Title: Rv1638A – Phage shock protein A (IM30) in Mycobacterium tuberculosis

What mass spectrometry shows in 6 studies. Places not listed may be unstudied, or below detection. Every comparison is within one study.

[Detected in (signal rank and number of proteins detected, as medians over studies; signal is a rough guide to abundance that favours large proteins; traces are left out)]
cultured cells  rank 300 of 2100 (5 studies, 190 to 670)

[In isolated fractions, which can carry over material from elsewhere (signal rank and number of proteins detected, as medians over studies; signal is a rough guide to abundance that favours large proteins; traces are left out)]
cultured cells, culture medium  rank 150 of 780 (1 study)

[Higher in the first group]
culture filtrate of Mycobacterium tuberculosis clinical isolate S169 cultures | acid stress pH 4.5 vs pH 6.5 | 3.2× (n=3)